# Macaca mulatta DDAH1 (Dimethylarginine dimethylaminohydrolase 1) [F7HB67]

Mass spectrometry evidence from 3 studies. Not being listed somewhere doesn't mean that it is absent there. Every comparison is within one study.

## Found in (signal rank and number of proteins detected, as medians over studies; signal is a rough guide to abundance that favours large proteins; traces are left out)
- dorsolateral prefrontal cortex [#62 of 1100 (1 study)]
- hypothalamus [#160 of 6100 (1 study)]
- supramarginal gyrus [#230 of 6200 (1 study)]
- kidney [#230 of 5900 (1 study)]
- frontal pole [#260 of 6000 (1 study)]
- entorhinal cortex [#120 of 1300 (1 study)]
- hippocampus [#270 of 5800 (1 study)]
- primary visual cortex [#140 of 1200 (1 study)]
- superior temporal gyrus [#310 of 6000 (1 study)]
- fallopian tube [#600 of 6400 (1 study)]
- aortic arch [#580 of 4800 (1 study)]
- ovary [#590 of 4400 (1 study)]
- pituitary gland [#790 of 7200 (1 study)]
- lung [#730 of 6200 (1 study)]
- liver [#710 of 4900 (1 study)]
- uterus [#730 of 4800 (1 study)]
- thyroid gland [#750 of 5000 (1 study)]
- femoral artery [#660 of 3500 (1 study)]
- ileocecum [#820 of 5300 (1 study)]
- carotid artery [#810 of 4500 (1 study)]
- skin of back [#900 of 5300 (1 study)]
- cecum [#1100 of 6500 (1 study)]
- duodenum [#1100 of 5900 (1 study)]
- femoral vein [#850 of 3300 (1 study)]
- adrenal gland [#1300 of 7100 (1 study)]
- seminal plasma [#670 of 1600 (1 study)]
- stomach [#1400 of 6600 (1 study)]
- skeletal muscle [#820 of 2000 (1 study)]
- pancreas [#1300 of 5300 (1 study)]
- heart [#1200 of 3300 (1 study)]
- spleen [#1700 of 6400 (1 study)]
- facial skin [#1700 of 3400 (1 study)]
- thymus [#3000 of 6800 (1 study)]